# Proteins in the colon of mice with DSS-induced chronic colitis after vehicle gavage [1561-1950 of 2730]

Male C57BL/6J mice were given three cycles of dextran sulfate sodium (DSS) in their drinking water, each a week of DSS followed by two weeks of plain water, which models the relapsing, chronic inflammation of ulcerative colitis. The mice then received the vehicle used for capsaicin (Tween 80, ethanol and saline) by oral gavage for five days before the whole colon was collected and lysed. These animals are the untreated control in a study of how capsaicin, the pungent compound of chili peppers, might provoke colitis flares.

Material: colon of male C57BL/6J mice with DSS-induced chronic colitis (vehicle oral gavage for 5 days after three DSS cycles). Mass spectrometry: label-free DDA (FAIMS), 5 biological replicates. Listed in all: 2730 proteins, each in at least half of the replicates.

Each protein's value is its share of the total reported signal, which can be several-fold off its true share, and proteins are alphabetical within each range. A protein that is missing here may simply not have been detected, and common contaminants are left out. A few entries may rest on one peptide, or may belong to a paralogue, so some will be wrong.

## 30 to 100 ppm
gene name	protein name
Aamdc	Mth938 domain-containing protein
Abhd11	sn-1-specific diacylglycerol lipase ABHD11
Acot13	Acyl-coenzyme A thioesterase 13
Acot2	Acyl-coenzyme A thioesterase 2, mitochondrial
Acot8	Acyl-coenzyme A thioesterase 8
Ago2	Protein argonaute-2
Ahsg	Alpha-2-HS-glycoprotein
Aimp1	Aminoacyl tRNA synthase complex-interacting multifunctional protein 1
Alyref2	Aly/REF export factor 2
Anp32a	Acidic leucine-rich nuclear phosphoprotein 32 family member A
Aoc1	Diamine oxidase [copper-containing]
Ap2a1	AP-2 complex subunit alpha-1
Apool	MICOS complex subunit Mic27
Arl8b	ADP-ribosylation factor-like protein 8B
Arrb1	Beta-arrestin-1
Asph	Aspartyl/asparaginyl beta-hydroxylase
Atad3a	ATPase family AAA domain-containing protein 3A
Atl2	Atlastin-2
Atp1b3	Sodium/potassium-transporting ATPase subunit beta-3
Atp6v0a1	V-type proton ATPase 116 kDa subunit a 1
Basp1	Brain acid soluble protein 1
Bcam	Basal cell adhesion molecule
Bin1	Myc box-dependent-interacting protein 1
C1galt1	Glycoprotein-N-acetylgalactosamine 3-beta-galactosyltransferase 1
C1galt1c1	C1GALT1-specific chaperone 1
Cask	Peripheral plasma membrane protein CASK
Casp3	Caspase-3
Ccdc47	PAT complex subunit CCDC47
Cd151	CD151 antigen
Cd200	OX-2 membrane glycoprotein
Cdk1	Cyclin-dependent kinase 1
Ceacam1	Cell adhesion molecule CEACAM1
Cfb	Complement factor B
Cfh	Complement factor H
Cfl2	Cofilin-2
Cgn	Cingulin
Chchd3	MICOS complex subunit Mic19
Clu	Clusterin
Cmbl	Carboxymethylenebutenolidase homolog
Cnbp	CCHC-type zinc finger nucleic acid binding protein
Cnn2	Calponin-2
Col14a1	Collagen alpha-1(XIV) chain
Col18a1	Collagen alpha-1(XVIII) chain
Colgalt1	Procollagen galactosyltransferase 1
Cops2	COP9 signalosome complex subunit 2
Cops3	COP9 signalosome complex subunit 3
Cops4	COP9 signalosome complex subunit 4
Cops6	COP9 signalosome complex subunit 6
Coq9	Ubiquinone biosynthesis protein COQ9, mitochondrial
Cox6a1	Cytochrome c oxidase subunit 6A1, mitochondrial
Cpox	Oxygen-dependent coproporphyrinogen-III oxidase, mitochondrial
Creld2	Protein disulfide isomerase Creld2
Crip2	Cysteine-rich protein 2
Csnk2a1	Casein kinase II subunit alpha
Ctsh	Pro-cathepsin H
Cygb	Cytoglobin
Dcps	m7GpppX diphosphatase
Dcun1d1	DCN1-like protein 1
Ddc	Aromatic-L-amino-acid decarboxylase
Ddi2	Protein DDI1 homolog 2
Ddx42	ATP-dependent RNA helicase DDX42
Denr	Density-regulated protein
Dhcr7	7-dehydrocholesterol reductase
Dhrs4	Dehydrogenase/reductase SDR family member 4
Dhrs7b	Dehydrogenase/reductase SDR family member 7B
Dmbt1	Scavenger receptor cysteine-rich domain-containing protein DMBT1
Dnajb5	DnaJ homolog subfamily B member 5
Dnajc7	DnaJ homolog subfamily C member 7
Dsc2	Desmocollin-2
Dtx3l	E3 ubiquitin-protein ligase DTX3L
Dynlrb1	Dynein light chain roadblock-type 1
Ebp	3-beta-hydroxysteroid-Delta(8),Delta(7)-isomerase
Ecpas	Proteasome adapter and scaffold protein ECM29
Edf1	Endothelial differentiation-related factor 1
Ehhadh	Peroxisomal bifunctional enzyme
Eif5	Eukaryotic translation initiation factor 5
Elp3	Elongator complex protein 3
Emc1	ER membrane protein complex subunit 1
Eml4	Echinoderm microtubule-associated protein-like 4
Ensa	Alpha-endosulfine
Ephx2	Bifunctional epoxide hydrolase 2
Eps15	Epidermal growth factor receptor substrate 15
Ermp1	Endoplasmic reticulum metallopeptidase 1
Fam136a	Protein FAM136A
Fbl	rRNA 2'-O-methyltransferase fibrillarin
Fen1	Flap endonuclease 1
Fis1	Mitochondrial fission 1 protein
Fmo2	Dimethylaniline monooxygenase [N-oxide-forming] 2
Fuca1	Tissue alpha-L-fucosidase
Gabarapl2	Gamma-aminobutyric acid receptor-associated protein-like 2
Gcc2	GRIP and coiled-coil domain-containing protein 2
Gcdh	Glutaryl-CoA dehydrogenase, mitochondrial
Glrx	Glutaredoxin-1
Gm2a	Ganglioside GM2 activator
Gnao1	Guanine nucleotide-binding protein G(o) subunit alpha
Gnaq	Guanine nucleotide-binding protein G(q) subunit alpha
Gpt	Alanine aminotransferase 1
Gpx3	Glutathione peroxidase 3
Gpx4	Phospholipid hydroperoxide glutathione peroxidase GPX4
Grb2	Growth factor receptor-bound protein 2
H1-5	Histone H1.5
Hacd2	Very-long-chain (3R)-3-hydroxyacyl-CoA dehydratase 2
Hao2	2-Hydroxyacid oxidase 2
Hdac2	Histone deacetylase 2
Heph	Hephaestin
Hexa	Beta-hexosaminidase subunit alpha
Hint2	Adenosine 5'-monophosphoramidase HINT2
Hmgn5	High mobility group nucleosome-binding domain-containing protein 5
Hmox2	Heme oxygenase 2
Hnrnph1	Heterogeneous nuclear ribonucleoprotein H
Hsd17b10	3-hydroxyacyl-CoA dehydrogenase type-2
Jpt2	Jupiter microtubule associated homolog 2
Kgd4	Alpha-ketoglutarate dehydrogenase component 4
Kif1a	Kinesin-like protein KIF1A
Klc1	Kinesin light chain 1
Kpna3	Importin subunit alpha-4
Kpna6	Importin subunit alpha-7
Lama5	Laminin subunit alpha-5
Lars2	Probable leucine--tRNA ligase, mitochondrial
Lims2	LIM and senescent cell antigen-like-containing domain protein 2
Lsm6	U6 snRNA-associated Sm-like protein LSm6
Magt1	Dolichyl-diphosphooligosaccharide--protein glycosyltransferase subunit MAGT1
Mal2	Protein MAL2
Mapre2	Microtubule-associated protein RP/EB family member 2
Matr3	Matrin-3
Mccc2	Methylcrotonoyl-CoA carboxylase beta chain, mitochondrial
Mcm5	DNA replication licensing factor MCM5
Mcts2	Malignant T-cell-amplified sequence 2
Mgll	Monoglyceride lipase
Mocs3	Adenylyltransferase and sulfurtransferase MOCS3
Mogs	Mannosyl-oligosaccharide glucosidase
Mpi	Mannose-6-phosphate isomerase
Mrpl18	Large ribosomal subunit protein uL18m
Mrps5	Small ribosomal subunit protein uS5m
Mt-Cyb	Cytochrome b
Mtnd1	NADH-ubiquinone oxidoreductase chain 1
Mtrex	Exosome RNA helicase MTR4
Myg1	MYG1 exonuclease
Myl12b	Myosin regulatory light chain 12B
Myo1c	Unconventional myosin-Ic
Napa	Alpha-soluble NSF attachment protein
Napg	Gamma-soluble NSF attachment protein
Ndufa12	NADH dehydrogenase [ubiquinone] 1 alpha subcomplex subunit 12
Ndufa3	NADH dehydrogenase [ubiquinone] 1 alpha subcomplex subunit 3
Ndufa5	NADH dehydrogenase [ubiquinone] 1 alpha subcomplex subunit 5
Ndufb3	NADH dehydrogenase [ubiquinone] 1 beta subcomplex subunit 3
Ndufs5	NADH dehydrogenase [ubiquinone] iron-sulfur protein 5
Nfs1	Cysteine desulfurase
Nhlrc2	NHL repeat-containing protein 2
Nipsnap3b	Protein NipSnap homolog 3B
Nmral1	NmrA-like family domain-containing protein 1
Nomo1	BOS complex subunit NOMO1
Npc2	NPC intracellular cholesterol transporter 2
Nucb2	Nucleobindin-2
Nudt16	U8 snoRNA-decapping enzyme
Oxsr1	Serine/threonine-protein kinase OSR1
Pcsk1n	ProSAAS
Pcyt2	Ethanolamine-phosphate cytidylyltransferase
Pdcd5	Programmed cell death protein 5
Pde2a	cGMP-dependent 3',5'-cyclic phosphodiesterase
Pfdn1	Prefoldin subunit 1
Pfdn6	Prefoldin subunit 6
Pfkm	ATP-dependent 6-phosphofructokinase, muscle type
Pin1	Peptidyl-prolyl cis-trans isomerase NIMA-interacting 1
Pla2g4a	Cytosolic phospholipase A2
Plcd1	1-phosphatidylinositol 4,5-bisphosphate phosphodiesterase delta-1
Plekho2	Pleckstrin homology domain-containing family O member 2
Pls3	Plastin-3
Pmpcb	Mitochondrial-processing peptidase subunit beta
Pnpt1	Polyribonucleotide nucleotidyltransferase 1, mitochondrial
Ppil1	Peptidyl-prolyl cis-trans isomerase-like 1
Ppme1	Protein phosphatase methylesterase 1
Ppp2r2a	Serine/threonine-protein phosphatase 2A 55 kDa regulatory subunit B alpha isoform
Ppp2r5e	Serine/threonine-protein phosphatase 2A 56 kDa regulatory subunit epsilon isoform
Ppp6r3	Serine/threonine-protein phosphatase 6 regulatory subunit 3
Ppt1	Palmitoyl-protein thioesterase 1
Prkaa1	5'-AMP-activated protein kinase catalytic subunit alpha-1
Prkaca	cAMP-dependent protein kinase catalytic subunit alpha
Prmt5	Protein arginine N-methyltransferase 5
Psat1	Phosphoserine aminotransferase
Psme3	Proteasome activator complex subunit 3
Ptbp3	Polypyrimidine tract-binding protein 3
Ptcd3	Small ribosomal subunit protein mS39
Ptprc	Receptor-type tyrosine-protein phosphatase C
Pygm	Glycogen phosphorylase, muscle form
Qsox1	Sulfhydryl oxidase 1
Rab4b	Ras-related protein Rab-4B
Ranbp3	Ran-binding protein 3
Rap1b	Ras-related protein Rap-1b
Rbbp9	Serine hydrolase RBBP9
Rcn3	Reticulocalbin-3
Rdh11	Retinol dehydrogenase 11
Rheb	GTP-binding protein Rheb
Ripk1	Receptor-interacting serine/threonine-protein kinase 1
Rpl18a	Large ribosomal subunit protein eL20
Rpl36a	Large ribosomal subunit protein eL42
Rps15	Small ribosomal subunit protein uS19
Rps17	Small ribosomal subunit protein eS17
Ruvbl2	RuvB-like 2
Sart3	Spliceosome associated factor 3, U4/U6 recycling protein
Scamp2	Secretory carrier-associated membrane protein 2
Scfd1	Sec1 family domain-containing protein 1
Scgn	Secretagogin
Scin	Scinderin
Scpep1	Retinoid-inducible serine carboxypeptidase
Scyl1	N-terminal kinase-like protein
Septin5	Septin-5
Septin6	Septin-6
Serpina1b	Alpha-1-antitrypsin 1-2
Serping1	Plasma protease C1 inhibitor
Sf1	Splicing factor 1
Sfxn3	Sideroflexin-3
Sgsm3	Small G protein signaling modulator 3
Sh3glb1	Endophilin-B1
Sigmar1	Sigma non-opioid intracellular receptor 1
Slc1a5	Neutral amino acid transporter B(0)
Slc25a12	Electrogenic aspartate/glutamate antiporter SLC25A12, mitochondrial
Slc35a1	CMP-sialic acid transporter
Slc3a2	Amino acid transporter heavy chain SLC3A2
Slc44a4	Choline transporter-like protein 4
Slc4a7	Sodium bicarbonate cotransporter 3
Smarca5	SWI/SNF-related matrix-associated actin-dependent regulator of chromatin subfamily A member 5
Snrpd1	Small nuclear ribonucleoprotein Sm D1
Spcs2	Signal peptidase complex subunit 2
Srp54	Signal recognition particle subunit SRP54
Ssr3	Translocon-associated protein subunit gamma
Stim1	Stromal interaction molecule 1
Swap70	Switch-associated protein 70
Synpo2	Synaptopodin-2
Tap1	Antigen peptide transporter 1
Tax1bp3	Tax1-binding protein 3
Tcea1	Transcription elongation factor A protein 1
Tgoln1	Trans-Golgi network integral membrane protein 1
Timm44	Mitochondrial import inner membrane translocase subunit TIM44
Tjp2	Tight junction protein 2
Tm9sf1	Transmembrane 9 superfamily member 1
Tmed2	Transmembrane emp24 domain-containing protein 2
Tomm34	Mitochondrial import receptor subunit TOM34
Tor1aip2	Torsin-1A-interacting protein 2
Trnt1	CCA tRNA nucleotidyltransferase 1, mitochondrial
Tubb3	Tubulin beta-3 chain
Ubqln2	Ubiquilin-2
Ugt2a3	UDP-glucuronosyltransferase 2A3
Ugt2b17	UDP-glucuronosyltransferase 2B17
Usp4	Ubiquitin carboxyl-terminal hydrolase 4
Usp7	Ubiquitin carboxyl-terminal hydrolase 7
Vps26a	Vacuolar protein sorting-associated protein 26A
Vps26b	Vacuolar protein sorting-associated protein 26B
Xpo7	Exportin-7
Xrcc6	X-ray repair cross-complementing protein 6
Yipf3	Protein YIPF3
Zc3hav1	Zinc finger CCCH-type antiviral protein 1
Zmpste24	CAAX prenyl protease 1 homolog
Znf207	BUB3-interacting and GLEBS motif-containing protein ZNF207

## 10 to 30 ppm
gene	name
Aak1	AP2-associated protein kinase 1
Abat	4-aminobutyrate aminotransferase, mitochondrial
Abcb7	Iron-sulfur clusters transporter ABCB7, mitochondrial
Abr	Active breakpoint cluster region-related protein
Acad9	Complex I assembly factor ACAD9, mitochondrial
Adam10	Disintegrin and metalloproteinase domain-containing protein 10
Ahcyl1	S-adenosylhomocysteine hydrolase-like protein 1
Araf	Serine/threonine-protein kinase A-Raf
Arfgap2	ADP-ribosylation factor GTPase-activating protein 2
Atp5mg	ATP synthase F(0) complex subunit g, mitochondrial
Atp6v1d	V-type proton ATPase subunit D
B3gnt7	UDP-GlcNAc:betaGal beta-1,3-N-acetylglucosaminyltransferase 7
Bcas1	Breast carcinoma-amplified sequence 1 homolog
Bgn	Biglycan
Bola1	BolA-like protein 1
Cars1	Cysteine--tRNA ligase, cytoplasmic
Ccar2	Cell cycle and apoptosis regulator protein 2
Ccdc22	Coiled-coil domain-containing protein 22
Ccdc93	Coiled-coil domain-containing protein 93
Cd36	Platelet glycoprotein 4
Cd38	ADP-ribosyl cyclase/cyclic ADP-ribose hydrolase 1
Chmp3	Charged multivesicular body protein 3
Cisd2	CDGSH iron-sulfur domain-containing protein 2
Clpp	ATP-dependent Clp protease proteolytic subunit, mitochondrial
Commd3	COMM domain-containing protein 3
Cpne1	Copine-1
Crkl	Crk-like protein
Csk	Tyrosine-protein kinase CSK
Ctps1	CTP synthase 1
Dazap1	DAZ-associated protein 1
Dcn	Decorin
Ddt	D-dopachrome decarboxylase
Ddx21	Nucleolar RNA helicase 2
Drg2	Developmentally-regulated GTP-binding protein 2
Eif2ak2	Interferon-induced, double-stranded RNA-activated protein kinase
Eif2s2	Eukaryotic translation initiation factor 2 subunit 2
Eloc	Elongin-C
Emd	Emerin
Engase	Cytosolic endo-beta-N-acetylglucosaminidase
Faf2	FAS-associated factor 2
Fetub	Fetuin-B
Fmr1	Fragile X messenger ribonucleoprotein 1
Fnta	Protein farnesyltransferase/geranylgeranyltransferase type-1 subunit alpha
Gcnt3	Beta-1,3-galactosyl-O-glycosyl-glycoprotein beta-1,6-N-acetylglucosaminyltransferase 3
Gimap4	GTPase IMAP family member 4
Golga2	Golgin subfamily A member 2
Golga3	Golgin subfamily A member 3
Golga5	Golgin subfamily A member 5
Gsk3b	Glycogen synthase kinase-3 beta
Gtpbp1	GTP-binding protein 1
Gyg1	Glycogenin-1
H2-Ab1	H-2 class II histocompatibility antigen, A beta chain
H2-T23	H-2 class I histocompatibility antigen, D-37 alpha chain
Hibadh	3-hydroxyisobutyrate dehydrogenase, mitochondrial
Ifi204	Interferon-activable protein 204
Impdh1	Inosine-5'-monophosphate dehydrogenase 1
Itga7	Integrin alpha-7
Itih4	Inter alpha-trypsin inhibitor, heavy chain 4
Lamp2	Lysosome-associated membrane glycoprotein 2
Ldb3	LIM domain-binding protein 3
Lgmn	Legumain
Lsm7	U6 snRNA-associated Sm-like protein LSm7
Maob	Amine oxidase [flavin-containing] B
Mif	Macrophage migration inhibitory factor
Mon2	Protein MON2 homolog
Mtch2	Mitochondrial carrier homolog 2
Mup2	Major urinary protein 2
Mustn1	Musculoskeletal embryonic nuclear protein 1
Mycbp	c-Myc-binding protein
Nadk2	NAD kinase 2, mitochondrial
Naip1	Baculoviral IAP repeat-containing protein 1a
Nat2	Arylamine N-acetyltransferase 2
Nck1	SH2/SH3 adapter protein Nck1
Ndufb5	NADH dehydrogenase [ubiquinone] 1 beta subcomplex subunit 5, mitochondrial
Ndufs4	NADH dehydrogenase [ubiquinone] iron-sulfur protein 4, mitochondrial
Ndufv2	NADH dehydrogenase [ubiquinone] flavoprotein 2, mitochondrial
Ngp	Neutrophilic granule protein
Nt5e	5'-nucleotidase
Nudcd1	NudC domain-containing protein 1
P03976	Ig kappa chain V-II region 17S29.1
Pafah1b2	Platelet-activating factor acetylhydrolase IB subunit alpha2
Pbdc1	Protein PBDC1
Pdap1	28 kDa heat- and acid-stable phosphoprotein
Pdhx	Pyruvate dehydrogenase protein X component, mitochondrial
Pex19	Peroxisomal biogenesis factor 19
Ppp1cc	Serine/threonine-protein phosphatase PP1-gamma catalytic subunit
Ppp6r1	Serine/threonine-protein phosphatase 6 regulatory subunit 1
Rap2c	Ras-related protein Rap-2c
Rcc2	Protein RCC2
Rdh14	Retinol dehydrogenase 14
Reep5	Receptor expression-enhancing protein 5
Rnasel	2-5A-dependent ribonuclease
Rpia	Ribose-5-phosphate isomerase
Rpl36	Large ribosomal subunit protein eL36
Scrib	Protein scribble homolog
Sdhc	Succinate dehydrogenase cytochrome b560 subunit, mitochondrial
Sec1	Galactoside 2-alpha-L-fucosyltransferase Sec1
Septin8	Septin-8
Sgcd	Delta-sarcoglycan
Sgce	Epsilon-sarcoglycan
Skp1	S-phase kinase-associated protein 1
Slc1a4	Neutral amino acid transporter A
Slc25a20	Mitochondrial carnitine/acylcarnitine carrier protein
Slc67a1	Solute carrier family 22 member 18
Slirp	SRA stem-loop-interacting RNA-binding protein, mitochondrial
Smarcc2	SWI/SNF complex subunit SMARCC2
Snx27	Sorting nexin-27
Snx4	Sorting nexin-4
Srprb	Signal recognition particle receptor subunit beta
Stk4	Serine/threonine-protein kinase 4
Stx12	Syntaxin-12
Stx8	Syntaxin-8
Sult1c2	Sulfotransferase 1C2
Svil	Supervillin
Tgtp2	T-cell-specific guanine nucleotide triphosphate-binding protein 2
Timm8b	Mitochondrial import inner membrane translocase subunit Tim8 B
Tmco1	Calcium load-activated calcium channel
Tmem254	Transmembrane protein 254
Tmem45b	Transmembrane protein 45B
Tomm70	Mitochondrial import receptor subunit TOM70
Tram1	Translocating chain-associated membrane protein 1
Trim25	E3 ubiquitin/ISG15 ligase TRIM25
Trp53i11	Tumor protein p53-inducible protein 11
Tsc22d1	TSC22 domain family protein 1
Tsfm	Elongation factor Ts, mitochondrial
Tsn	Translin
Ttc39b	Tetratricopeptide repeat protein 39B
Tubb6	Tubulin beta-6 chain
Ubxn1	UBX domain-containing protein 1
Uchl3	Ubiquitin carboxyl-terminal hydrolase isozyme L3
Ufm1	Ubiquitin-fold modifier 1
Upp1	Uridine phosphorylase 1
Usp24	Ubiquitin carboxyl-terminal hydrolase 24
Vps25	Vacuolar protein-sorting-associated protein 25
Wdr5	WD repeat-containing protein 5
Zbp1	Z-DNA-binding protein 1